## PCNP (PEST proteolytic signal-containing nuclear protein) in Sus scrofa

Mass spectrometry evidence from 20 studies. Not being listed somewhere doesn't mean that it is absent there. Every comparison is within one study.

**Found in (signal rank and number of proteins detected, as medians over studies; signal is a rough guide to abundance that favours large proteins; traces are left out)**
• airway leukocytes [#260 of 2400 (1 study)]
• skeletal muscle [#310 of 780 (1 study)]
• lung [#630 of 2800 (2 studies, 180 to 1100)]
• longissimus dorsi muscle [#1000 of 5100 (1 study)]
• pancreatic ductal organoids [#1400 of 8300 (1 study)]
• granulosa cells [#1000 of 4300 (1 study)]
• heart left ventricle [#970 of 3500 (1 study)]
• endometrium [#1200 of 5100 (1 study)]
• IPEC-J2 cells [#800 of 2000 (1 study)]
• IPEC-J2 cells (Sus scrofa with Salmonella enterica) [#820 of 2100 (1 study)]
• pancreas [#1800 of 6500 (2 studies, 1500 to 2000)]
• ileum [#1400 of 3300 (1 study)]
• liver [#1800 of 5600 (1 study)]
• lung [#1600 of 4200 (2 studies, 370 to 2800)]
• lung lower lobe [#1400 of 3200 (1 study)]
• skeletal muscle [#1400 of 3000 (1 study)]
• cerebral cortex [#1800 of 4600 (1 study)]
• lung upper lobe [#1600 of 2900 (1 study)]
• fermented sausage (Sus scrofa with Lactococcus lactis) [#1300 of 1900 (1 study)]
• jejunum [#1900 of 3500 (1 study)]
• anterior pituitary cells [#3000 of 6400 (1 study)]
• distal colon [#2200 of 3200 (1 study)]
• caudate nucleus [#3300 of 5100 (1 study)]

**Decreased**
• 6 months vs 0 months old, large-body Lijiang pigs — longissimus dorsi muscle of large-body Lijiang pigs — 1.7-fold (n=3)